Title: Ttll5, Tubulin polyglutamylase TTLL5, Mus musculus [Q8CHB8]

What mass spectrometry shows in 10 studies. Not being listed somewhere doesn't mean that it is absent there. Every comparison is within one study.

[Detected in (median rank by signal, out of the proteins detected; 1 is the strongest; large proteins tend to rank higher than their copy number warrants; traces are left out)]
forearm bone [rank 490 of 6400 (1 study)]
femur [rank 560 of 6200 (1 study)]
pelvis [rank 580 of 6100 (1 study)]
calvaria [rank 520 of 4600 (1 study)]
testis [rank 1400 of 8400 (3 studies, 410 to 5800)]
astrocytes [rank 2500 of 5500 (1 study)]
round spermatids [rank 3900 of 7000 (1 study)]

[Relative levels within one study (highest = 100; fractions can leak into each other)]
frontal cortex 100, striatum 79, tectum 62, septum 48, down to cerebellum 11

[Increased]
Slc6a6 (TauT) knockout vs wild type, in Lin-negative leukemia stem cells sorted from spleens of leukemic mice: 1.6-fold (n=5)
zygotene vs leptotene spermatocytes, in sorted male germ cells from mouse testis: 1.6-fold (n=3)

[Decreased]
Tmed6 knockdown vs control, in mouse MIN6 pancreatic beta-cells: 1.7-fold (n=4)

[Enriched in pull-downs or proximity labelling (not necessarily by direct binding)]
BIN1 isoform 1-TurboID vs cytosolic TurboID proximity labeling, in streptavidin pull-downs of TurboID-biotinylated proteins from hippocampus-cortex of adult C57BL/6J mice expressing TurboID in neurons after 5 days of biotin in drinking water: 4.9-fold (n=9)

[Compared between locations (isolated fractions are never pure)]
cerebellum vs frontal cortex, in Mus musculus: 5.3-fold lower (n=8)